C4B63_16g95, RNA helicase in Trypanosoma cruzi

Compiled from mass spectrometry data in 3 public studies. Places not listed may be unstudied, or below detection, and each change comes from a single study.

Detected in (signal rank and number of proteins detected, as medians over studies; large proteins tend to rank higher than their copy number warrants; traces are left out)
cultured cells; rank 790 of 3200 (1 study)
cultured cells (Trypanosoma cruzi with Rattus norvegicus); rank 1400 of 3100 (1 study)
trypomastigotes; rank 1600 of 2300 (1 study)

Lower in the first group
Trypanosoma cruzi Sylvio X10 metacyclic trypomastigotes purified from culture vs Trypanosoma cruzi Sylvio X10 epimastigotes from axenic culture | metacyclic trypomastigotes vs epimastigotes | 1.9x (n=4)
Trypanosoma cruzi Sylvio X10 amastigotes purified from infected H9-C2 cardiomyocyte cultures vs Trypanosoma cruzi Sylvio X10 epimastigotes from axenic culture | amastigotes vs epimastigotes | 2.2x (n=4)
Trypanosoma cruzi Sylvio X10 cell culture-derived trypomastigotes from infected H9-C2 cardiomyocyte cultures vs Trypanosoma cruzi Sylvio X10 epimastigotes from axenic culture | cell-derived trypomastigotes vs epimastigotes | 1.6x (n=4)

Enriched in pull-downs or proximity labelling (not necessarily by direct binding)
immunoprecipitates from Trypanosoma cruzi Dm28c epimastigote lysates | anti-eIF4E4 IP vs control IgG IP, nutritional stress | 2.9x (n=2)
tag pull-downs from Trypanosoma cruzi Dm28c epimastigotes expressing GFP-tagged proteins | eIF4E3-GFP pull-down vs GFP alone, nutritional stress | 8.6x (n=3)